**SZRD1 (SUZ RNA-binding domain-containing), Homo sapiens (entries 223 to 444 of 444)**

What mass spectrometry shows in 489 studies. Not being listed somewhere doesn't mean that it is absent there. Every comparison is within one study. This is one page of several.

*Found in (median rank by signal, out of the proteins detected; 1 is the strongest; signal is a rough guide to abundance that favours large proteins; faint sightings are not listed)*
MDA-MB-468 cells: no. 4200 of 8800 (2 studies, 4100 to 4400)
pancreas: no. 3300 of 5400 (2 studies, 3000 to 3700)
Calu-3 cells (Homo sapiens with Severe acute respiratory syndrome coronavirus 2): no. 3900 of 7400 (1 study)
iPSC-derived microglia: no. 3700 of 6500 (1 study)
enteroids: no. 3600 of 6300 (1 study)
MCF10A cells: no. 3900 of 7400 (3 studies, 3800 to 4400)
EOL-1 cells: no. 3500 of 5900 (1 study)
HEL92.1.7 cells: no. 3500 of 5800 (1 study)
TT cells: no. 4200 of 8100 (1 study)
KG-1 cells: no. 3600 of 6000 (1 study)
iPSC-derived astrocytes (Homo sapiens with JC polyomavirus): no. 4000 of 7600 (1 study)
HFFF2 cells (Homo sapiens with Human betaherpesvirus 5): no. 3800 of 6800 (1 study)
fibroblasts: no. 4000 of 7500 (2 studies, 3000 to 5000)
HT-29 cells: no. 4000 of 7500 (5 studies, 2000 to 5100)
MOLT-4 cells: no. 3500 of 5600 (2 studies, 2900 to 4100)
Hs 578T cells: no. 3500 of 5800 (1 study)
JHOC-5 cells: no. 3900 of 6900 (2 studies, 3400 to 4300)
AML cells: no. 3600 of 6000 (3 studies, 1900 to 3700)
aortic smooth muscle cells: no. 3400 of 5300 (1 study)
ME-1 cells: no. 3600 of 5800 (1 study)
SKM-1 cells: no. 3600 of 6000 (1 study)
EA.hy926 cells: no. 4200 of 7900 (2 studies, 3600 to 4800)
CD4+CCR6+ T cells: no. 3300 of 5000 (1 study)
NCI-H2030 cells: no. 3700 of 6200 (1 study)
BT-549 cells: no. 4000 of 7200 (2 studies, 3800 to 4300)
iPSC-derived cardiomyocytes: no. 4400 of 8500 (2 studies, 3600 to 5100)
left ventricle: no. 3700 of 6200 (3 studies, 2700 to 4300)
WM239A cells: no. 4000 of 7200 (1 study)
Mono-Mac-6 cells: no. 3700 of 6000 (1 study)
induced pluripotent stem cells: no. 4200 of 7800 (7 studies, 2700 to 4900)
A2780 cells: no. 4200 of 7600 (2 studies, 3800 to 4500)
A549-ACE2 cells: no. 3600 of 5700 (3 studies, 2700 to 4100)
SIG-M5 cells: no. 3700 of 5800 (1 study)
T47D cells: no. 3800 of 6400 (2 studies, 3700 to 4000)
NB4 cells: no. 3700 of 6000 (1 study)
MRC-5 cells (Homo sapiens with Simian adenovirus Y25 with Severe acute respiratory syndrome coronavirus 2): no. 3700 of 5900 (1 study)
gastric cancer cell lines: no. 4200 of 7500 (1 study)
bronchial epithelial cells: no. 3600 of 5500 (1 study)
Caco-2 cells: no. 3500 of 5200 (3 studies, 1800 to 3600)
OVSAHO cells: no. 3400 of 5000 (1 study)
OCI-AML5 cells: no. 3700 of 5900 (1 study)
lentoid bodies: no. 4500 of 8700 (1 study)
AML blasts: no. 3400 of 5000 (1 study)
kidney tubulointerstitium: no. 4000 of 6800 (1 study)
DAOY cells: no. 4100 of 7000 (1 study)
GP2d cells: no. 3800 of 6200 (1 study)
MEG-01 cells: no. 4200 of 7300 (2 studies, 4100 to 4300)
NCI-H1568 cells: no. 4200 of 7200 (1 study)
LPS141 cells: no. 4000 of 6600 (1 study)
liver spheroids: no. 3800 of 5900 (1 study)
cholangiocytes: no. 4400 of 7500 (1 study)
pancreatic cancer cells: no. 4000 of 6300 (1 study)
ARPE-19 cells: no. 4600 of 8300 (1 study)
SW1463 cells: no. 4700 of 8600 (1 study)
OPM-2 cells: no. 4600 of 8100 (1 study)
GSC456 glioblastoma stem cells: no. 4300 of 7000 (1 study)
TEX cells: no. 4200 of 6800 (1 study)
transplanted colon organoids: no. 4200 of 6700 (1 study)
intestinal epithelial cell monolayers: no. 3800 of 5500 (1 study)
Calu-3 cells: no. 4400 of 7400 (1 study)
LP-1 cells: no. 4700 of 8100 (1 study)
osteosarcoma cells: no. 4400 of 7100 (1 study)
cerebral organoids: no. 4400 of 7200 (4 studies, 3000 to 4900)
neural stem cells: no. 4800 of 8400 (2 studies, 4000 to 5500)
KYSE-270 cells: no. 4700 of 8300 (1 study)
valve interstitial cells: no. 4500 of 7600 (1 study)
LS1034 cells: no. 4600 of 7900 (1 study)
colorectal cancer organoids: no. 4100 of 6200 (1 study)
hepatic stellate cells: no. 4200 of 6400 (1 study)
melanoma: no. 4500 of 7300 (3 studies, 3100 to 4900)
iPSC-derived neuronal cells: no. 4600 of 7600 (1 study)
iPSC-derived dopaminergic neurons: no. 4900 of 8800 (1 study)
blastocyst: no. 4000 of 5800 (1 study)
giant cell tumor of bone cells: no. 4500 of 7000 (1 study)
HFFF-TERT fibroblasts (Homo sapiens with human cytomegalovirus): no. 4600 of 7300 (1 study)
iPSC-derived cardiac cells: no. 4500 of 6800 (1 study)
Hep3B2.1-7 cells: no. 4400 of 6600 (1 study)
hESC-derived organoids: no. 4600 of 7200 (1 study)
osteoblasts: no. 4600 of 7100 (1 study)
H460 cells: no. 4400 of 6500 (1 study)
glioblastoma cells: no. 5200 of 8700 (2 studies, 3600 to 6700)
KBM-7 cells: no. 4900 of 7500 (1 study)
bone marrow mesenchymal stem cells: no. 4700 of 7100 (1 study)
A549-hACE2 cells (Homo sapiens with Severe acute respiratory syndrome coronavirus 2): no. 4600 of 6700 (1 study)
kidney tubular epithelial cells: no. 5500 of 9200 (1 study)
A549-hACE2 cells: no. 4700 of 6700 (1 study)
LNCaP AI cells: no. 4700 of 6700 (1 study)
prostate cancer organoids: no. 4800 of 7100 (1 study)
articular chondrocytes: no. 4900 of 7200 (1 study)
iPSC-derived neural cells: no. 5300 of 8300 (1 study)
aortic endothelial cells: no. 5400 of 8600 (1 study)
COR-L24 cells: no. 5400 of 8500 (1 study)
NALM-6 cells: no. 5300 of 8100 (1 study)
SU.86.86 cells: no. 5300 of 7900 (1 study)
HFFF-TERT fibroblasts (Homo sapiens with Human betaherpesvirus 5): no. 5300 of 7800 (1 study)
RC-K8 cells: no. 5400 of 7800 (1 study)
lung endothelial cells: no. 5700 of 8500 (1 study)
brain endothelial cells: no. 5800 of 8500 (1 study)
kidney endothelial cells: no. 5800 of 8500 (1 study)
liver endothelial cells: no. 5900 of 8400 (1 study)
endothelial colony forming cells: no. 5800 of 8300 (1 study)
Merkel cell carcinoma xenograft tumor (Homo sapiens with Mus musculus): no. 6700 of 11000 (1 study)

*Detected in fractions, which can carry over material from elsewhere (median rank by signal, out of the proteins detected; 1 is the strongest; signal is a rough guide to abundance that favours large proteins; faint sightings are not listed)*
hippocampus, RIPA buffer extract: no. 120 of 4200 (1 study)
UL3 cells, acid-soluble proteins: no. 72 of 340 (1 study)
hippocampus, lysis buffer extract: no. 360 of 4300 (1 study)
MDS-L cells, nucleus: no. 440 of 2400 (1 study)
cancer-associated fibroblasts, culture medium: no. 1200 of 4100 (1 study)

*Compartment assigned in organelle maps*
cytosol: HEK293 cells, SGBS adipocytes, SGBS preadipocytes, A549 cells

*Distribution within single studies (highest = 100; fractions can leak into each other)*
haematopoietic and lymphoid cancer cell lines 100, kidney cancer cell lines 47, stomach cancer cell lines 44, skin cancer cell lines 43, down to biliary tract cancer cell lines 21
HCC38 cells 100, BT-20 cells 81, MDA-MB-157 cells 77, CAL-51 cells 74, down to HCC1419 cells 58
SD-1 cells 100, KG-1a cells 72, U-937 cells 70, SET-2 cells 68, down to OCI-AML2 cells 32
TT cells 100, KYSE-270 cells 64, COR-L24 cells 53, SU.86.86 cells 37
PH5CH hepatocytes 100, HLF cells 84, HuH-6 cells 78, HLE cells 74, down to HuH-1 cells 28
BLM cells 100, LPS141 cells 80, SK-MEL-147 cells 65, MCF7 cells 63, down to NCI-H2030 cells 45
Panc 10.05 cells 100, SW1990 cells 20, PANC-1 cells 14, AsPC-1 cells 9, down to HPAC cells 5
PH5CH cells 100, HLF cells 84, Huh-6 cells 79, PH5CH-LTm cells 76, down to HuH-1 cells 28
MOLM-16 cells 100, K562 cells 64, NOMO-1 cells 40

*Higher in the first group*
adrenal gland tissue from children | adrenocortical tumour vs normal adrenal tissue | 1.6x (n=32)
human Calu-3 cells | SARS-CoV-2 infection (24 h) vs mock | 1.6x (n=3)
human FreeStyle 293-F (HEK293) suspension cells | AAV5 triple transfection (72 h) vs mock transfection | 1.7x (n=3)
immature hepatocytes (day 16 of differentiation) derived from human embryonic stem cells | HNF4A DNA-binding domain deletion vs wild type, at day 16 | 1.6x (n=4)
human HT-29 colorectal adenocarcinoma cells | 50 µM mitragynine (24 h) vs DMSO vehicle | 1.6x (n=5)
proliferative early-passage human IMR90 lung fibroblasts | Inflachromene (5 days) vs untreated | 2.1x (n=3)
kidney organoids differentiated from human induced pluripotent stem cells | day 34 vs day 22 of differentiation | 1.5x (n=3)
human MDA-MB-231 triple-negative breast cancer cells | radioresistant vs parental (radiosensitive) | 1.6x (n=3)
WHO grade I meningioma tumour tissue from patients | formalin-fixed paraffin-embedded vs fresh frozen preservation | 2.4x (n=8)
human high-grade serous ovarian cancer cells | MEK inhibitor (72 h) vs DMSO | 1.6x (n=3)
human PC3 prostate cancer cells vs human RWPE-1 benign prostate epithelial cells | PC3 prostate cancer cells vs benign RWPE-1 cells, both in MEM | 1.9x (n=3)
human induced pluripotent stem cell-derived retinal pigment epithelium monolayers | 48 h after enzymatic dissociation vs undissociated monolayer | 1.3x (n=3)
human THP-1 monocytic cells | 40 nM bis-HTE-dd-cGAMP for 18 h vs untreated | 2.6x (n=4)
human U251 glioblastoma cells | 10 µM ALGERNON (72 h) vs untreated | 1.9x (n=3)
uterine fibroid tissue from women undergoing surgery vs uterine myometrium tissue from women undergoing surgery for uterine fibroids | fibroid vs myometrium | 1.5x (n=39)

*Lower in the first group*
human acute myeloid leukaemia cells | TGS1 knockdown vs control shRNA | 1.5x (n=3)
human clear cell renal cell carcinoma (ccRCC) cell line cells | STBD1 siRNA knockdown vs control siRNA | 2.5x (n=3)
10-week cortical organoids differentiated from human induced pluripotent stem cells vs human induced pluripotent stem cells (UCLiOO017-A-1 line) | cortical organoids (IDMA medium) vs undifferentiated iPSCs | quantified only in iPSC (n=3)
human neural stem cells differentiated in culture for 14 days vs human neural stem cells in culture | 14 days of differentiation (PBS) vs undifferentiated | 1.9x (n=3)
human HEK293T cells | chronic heat stress 39 °C for 4 days vs 37 °C, wild type | 1.7x (n=3)
human HEK293T cells | chronic heat stress 39 °C for 4 days vs 37 °C, Hsp90α knockout | 1.7x (n=3)
human HEK293T cells | chronic heat stress 39 °C for 4 days vs 37 °C, Hsp90β knockout | 1.8x (n=3)
human HEK293T cells | abasic-modified miR-34a vs negative control siRNA | 1.3x (n=5)
human HEK293T cells | MG132 vs DMSO in complete medium | 1.7x (n=4)
human HEK293T cells | MG132 vs DMSO in cysteine-free medium | 1.8x (n=4)
human HFFF-TERT fibroblasts | MG132 (from 2 h after infection) vs no MG132, in vaccinia virus infection at 12 h | 1.5x (n=3)
human HL-60 acute myeloid leukemia cells | venetoclax-azacitidine resistant subline vs parental | 2x (n=4)
human HMC3 microglial cells | narciclasine (24 h) vs DMSO | 2.1x (n=3)
human HMC3 microglial cells | Torin2 (24 h) vs DMSO | 2.2x (n=3)
NP-40-soluble fraction of human IMR90 lung fibroblasts | replicative senescent vs proliferative, both ATP-supplemented | 1.5x (n=4)
proliferative early-passage human IMR90 lung fibroblasts | serum starvation (0.01% FBS, 1 day) vs complete medium | 1.5x (n=3)
human hiPSC-derived Ngn2-induced neurons vs human hiPSCs | Ngn2-induced neurons (18 days) vs hiPSCs | 2.3x (n=2)
day-12 induced neurons derived from human H9 embryonic stem cells | ATG12 knockout vs wild type | 1.4x (n=3)
human iPSC-derived cells carrying doxycycline-inducible NGN2, cultured feeder-free | day 7 of neuronal induction vs undifferentiated iPSCs | 3.2x (n=3)
human iPSC-derived cells carrying doxycycline-inducible NGN2, cultured feeder-free | day 14 of neuronal induction vs undifferentiated iPSCs | 2.8x (n=3)
human induced pluripotent stem cells 201B7 vs human dermal fibroblasts HDF1388 in culture | iPSC 201B7 vs parental dermal fibroblasts | 1.7x (n=3)
human NGN3-inducible iPSC-derived neurons (NGN3m line) differentiated in culture | day 1 vs day 0 of doxycycline-induced NGN3 differentiation | 1.6x (n=3)
human NGN3-inducible iPSC-derived neurons (NGN3m line) differentiated in culture | day 5 vs day 0 of doxycycline-induced NGN3 differentiation | quantified only in Day 0 (n=3)
human Ff-I01 iPSCs differentiated into hepatocyte-like cells in 2D culture | day 7 of differentiation vs day 0 iPSCs | 1.7x (n=3)
human Ff-I01 iPSCs differentiated into hepatocyte-like cells in 2D culture | day 9 of differentiation vs day 0 iPSCs | 1.8x (n=3)
human Ff-I01 iPSCs differentiated into hepatocyte-like cells in 2D culture | day 11 of differentiation vs day 0 iPSCs | 1.6x (n=3)
human Ff-I01 iPSCs differentiated into hepatocyte-like cells in 2D culture | day 13 of differentiation vs day 0 iPSCs | 2.2x (n=3); this study has 2 more such comparisons
human KM-12 colorectal cancer cells | 100 nM CG-428 (2 h) vs DMSO | 2.1x (n=3)
immortalized human KM155C25 skeletal muscle satellite cells | differentiation day 2 (48 h) vs proliferating myoblasts (day -1) | 1.4x (n=3)
immortalized human KM155C25 skeletal muscle satellite cells | differentiation day 3 (72 h) vs proliferating myoblasts (day -1) | 1.5x (n=3)
immortalized human KM155C25 skeletal muscle satellite cells | differentiation day 4 (96 h) vs proliferating myoblasts (day -1) | 1.5x (n=3)
human MCF-7 breast cancer cells FACS-sorted from 3D spheroids | co-culture with neural progenitor cells vs spheroids alone | 2.6x (n=4)
human MCF7 breast cancer cells | tamoxifen-resistant (TAMR) cells with 4-hydroxytamoxifen vs parental cells in normal medium | 1.7x (n=3)
human MDA-MB-231 breast cancer cells | palbociclib (7 days) vs DMSO, in serum-containing medium | 1.4x (n=2)
human NB1 neuroblastoma cells | ALKAL2 with lorlatinib vs ALKAL2 alone, 24 h | 1.4x (n=2)
human PANC-1 pancreatic cancer cells | PRLX-93936 (500 nM, 10 h) vs DMSO | 1.6x (n=3)
human PaTu-8902 pancreatic cancer cells | 500 nM brequinar (7 days) vs DMSO | 1.4x (n=3)
human PaTu-8902 pancreatic cancer cells | 5 uM brequinar (7 days) vs DMSO | 1.5x (n=3)
primary human hepatocytes in culture | diclofenac (6 h) vs untreated | 1.8x (n=3)
primary human hepatocytes in culture | interleukin-6 plus diclofenac vs interleukin-6 alone (6 h) | 1.8x (n=3)
human ReNcell neural stem cells differentiated into neurons | day 18 vs day 0 of neuronal induction, 3D culture | 1.5x (n=2)
human SW620 colorectal adenocarcinoma cells vs human SW480 colorectal adenocarcinoma cells | SW620 vs SW480 cells | 1.3x (n=3)
human THP-1 cells | Semliki Forest virus infection vs mock | 1.8x (n=4)
PMA-differentiated human THP-1 macrophages | MVA infection (12 h) vs mock-infected (12 h) | 1.5x (n=2)
PMA-differentiated human THP-1 macrophages | MVA infection with cytosine arabinoside (12 h) vs mock-infected (12 h) | 1.3x (n=2)
PMA-differentiated human THP-1 macrophages stimulated with LPS and IFNγ for 3 h | 2-bromopalmitate vs DMSO vehicle | 1.6x (n=3)

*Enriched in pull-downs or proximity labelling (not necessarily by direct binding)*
streptavidin pull-downs of biotinylated proteins from human Flp-In T-REx 293 cells expressing FLAG-TurboID constructs | FLAG-TurboID-UPF1 vs FLAG-TurboID alone, in wild-type cells | quantified only in UPF1 WT (n=3)
streptavidin pull-downs of biotinylated proteins from human Flp-In T-REx 293 cells expressing FLAG-TurboID constructs | FLAG-TurboID-UPF1 vs FLAG-TurboID alone, in SMG7 knockout cells | quantified only in UPF1 SMG7 KO (n=3)
streptavidin pull-downs of biotinylated proteins from human Flp-In T-REx 293 cells expressing FLAG-TurboID constructs | FLAG-TurboID-UPF1 vs FLAG-TurboID alone, in SMG7 knockout cells with SMG5 knockdown | quantified only in UPF1 KO+SMG5 KD (n=3)
endogenous immunopurifications from human HEK293A cells | YAP1 antibody IP in parental cells vs YAP1 antibody IP in YAP1 knockout cells | quantified only in YAP1 IP (n=3)

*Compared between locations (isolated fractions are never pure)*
Homo sapiens CD4+ T cells | nucleus vs cytosol, resting cells | 3.5x lower (n=3)
Homo sapiens CD4+ T cells | membrane/organelle fraction vs cytosol, resting cells | 2.1x lower (n=3)
Homo sapiens | cultured fibroblasts vs cultured keratinocytes | 3.9x higher (n=5)
Homo sapiens | foreskin fibroblasts vs H9 embryonic stem cells | 1.3x higher (n=3)
Homo sapiens | immortalized HCMEC/D3 cells vs primary HBMVEC | 1.6x higher (n=3)
Homo sapiens HEK293F cells | nuclear fraction vs cytoplasmic fraction | 3.8x lower (n=4)
Homo sapiens | HepG2 cells vs PH5CH hepatocytes | 3.4x lower (n=3)
laser-microdissected formalin-fixed paraffin-embedded lung sections from people with idiopathic pulmonary fibrosis | blood vessels vs alveoli | 2.4x higher (n=3)
Homo sapiens | hSYN1::dTomato+ neurons vs SOX2::EGFP+ progenitors at day 90 | 1.5x lower (n=3)
Homo sapiens | hSYN1::dTomato+ neurons vs SOX2::EGFP+ progenitors at day 120 | 1.4x lower (n=3)
Homo sapiens | RKO cells vs iPSCs | 1.7x higher (n=3)

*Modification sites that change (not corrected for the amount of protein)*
S105 phosphorylation (Q7Z422): human SW-480 colorectal adenocarcinoma cells | LB-100 (4 µM, 12 h) vs untreated | 3.5x higher (n=4)
S107 phosphorylation (Q7Z422): human 5637 bladder cancer cells | hypoxia and glucose deprivation vs normoxia and glucose-replete | 2.2x higher (n=3)
S107 phosphorylation (Q7Z422): human A549-ACE2 cells | SARS-CoV-2 infection (24 h) vs mock | 6.2x higher (n=3)
S107 phosphorylation (Q7Z422): FACS-sorted erythroid cells from in vitro differentiation of human CD34+ hematopoietic stem and progenitor cells | orthochromatic stage vs polychromatophilic stage | 2.1x higher (n=4)
S107 phosphorylation (Q7Z422): human NCI-H358 lung cancer cells | MRTX1257 (24 h) vs DMSO | 1.3x lower (n=4)
S107 phosphorylation (Q7Z422): human HCT116 cells | Salmonella infection (30 min) vs uninfected | 2.2x higher (n=3)
S107 phosphorylation (Q7Z422): human HCT116 cells | Salmonella infection (2 h) vs uninfected | 3.1x higher (n=3)
S107 phosphorylation (Q7Z422): left ventricle myocardium of adult humans | advanced heart failure vs non-failing control | 1.7x higher (n=8)
S107 phosphorylation (Q7Z422): human foreskin fibroblast HFF-1 cells | monkeypox virus infection (24 h) vs mock | quantified only in MPXV 24 h (n=5)
S107 phosphorylation (Q7Z422): human HMEC-1 microvascular endothelial cells | cardiac progenitor cell EVs (30 min) vs PBS | 1.7x higher (n=3)
S107 phosphorylation (Q7Z422): human HMEC-1 microvascular endothelial cells | calcium ionophore-derived EVs (30 min) vs PBS | 2.3x lower (n=3)
S107 phosphorylation (Q7Z422): human MIA PaCa-2 pancreatic cancer cells | P3H1 siRNA vs control siRNA | 6.7x higher (n=3)
S107 phosphorylation (Q7Z422): human retinal pigment epithelial cells | USP7 inhibitor (2 h) vs untreated | 1.8x higher (n=3)
S107 phosphorylation (Q7Z422): human retinal pigment epithelial cells | USP7 inhibitor (4 h) vs untreated | 1.9x higher (n=2)
S107 phosphorylation (Q7Z422): human retinal pigment epithelial cells | okadaic acid vs untreated | 2x higher (n=3)
S107 phosphorylation (Q7Z422): human pluripotent stem cells differentiating into cerebral organoids | 8 days vs 0 min of differentiation | 1.5x higher (n=4)
S107 phosphorylation (Q7Z422): human SW-480 colorectal adenocarcinoma cells | LB-100 (4 µM, 12 h) vs untreated | 1.6x higher (n=4)
S107 phosphorylation (Q7Z422): CMAS knockout THP-1 macrophages stimulated with LPS | lipid-tethered Siglec-9 glycopolypeptide vs vehicle, both with LPS for 5 min | 2.9x higher (n=3)
S37 phosphorylation (Q7Z422): human 59M ovarian cancer cells | CT45 siRNA vs control siRNA, carboplatin | 1.7x higher (n=4)
S37 phosphorylation (Q7Z422): human HCT116 cells | Salmonella infection (2 h) vs uninfected | 1.9x lower (n=3)
S37 phosphorylation (Q7Z422): human foreskin fibroblast HFF-1 cells | monkeypox virus infection (12 h) vs mock | 1.8x lower (n=5)
S37 phosphorylation (Q7Z422): human SW-480 colorectal adenocarcinoma cells | LB-100 (4 µM, 12 h) vs untreated | 3.1x higher (n=4)
S39 phosphorylation (Q7Z422): human HCT116 cells | Salmonella infection (30 min) vs uninfected | 1.7x lower (n=3)
S39 phosphorylation (Q7Z422): differentiated human SGBS adipocytes at day 12 | 2 µM rosiglitazone vs solvent control | 2.5x higher (n=4)
S74 phosphorylation (Q7Z422): human 5637 bladder cancer cells | hypoxia and glucose deprivation vs normoxia and glucose-replete | quantified only in 5637 normoxia (n=3)
S74 phosphorylation (Q7Z422): human BL-2 Burkitt lymphoma cells | 30 min anti-IgM stimulation vs unstimulated, both with DMSO solvent | 3.4x lower (n=2)
S74 phosphorylation (Q7Z422): human PANC-1 pancreatic carcinoma cells | vvDD-IL2 vaccinia virus infection vs mock | 1.5x lower (n=4)
Y95 phosphotyrosine (Q7Z422): human TMD8 lymphoma cells expressing BTK | pirtobrutinib vs DMSO in wild-type BTK cells | 1.6x lower (n=2)
Y95 phosphotyrosine (Q7Z422): human TMD8 lymphoma cells expressing BTK | pirtobrutinib vs DMSO in BTK L528W cells | 3.2x lower (n=3)